**FA 18:5**

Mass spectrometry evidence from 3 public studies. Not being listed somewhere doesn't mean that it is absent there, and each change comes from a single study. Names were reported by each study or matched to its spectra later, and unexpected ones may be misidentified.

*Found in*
- basal ganglia (Mus musculus): 2 studies
- pons (Mus musculus): 2 studies
- thalamus (Mus musculus): 2 studies
- cerebellum (Mus musculus): 1 study
- cerebral cortex (Mus musculus): 1 study
- hippocampus (Mus musculus): 1 study
- hypothalamus (Mus musculus): 1 study
- medulla (Mus musculus): 1 study
- midbrain (Mus musculus): 1 study
- olfactory bulb (Mus musculus): 1 study
- lung airways (Mus musculus): 1 study

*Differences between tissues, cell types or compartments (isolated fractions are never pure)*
- cerebellum vs cerebral cortex, both 16 weeks old [Mus musculus]: 1.9-fold lower (n=16)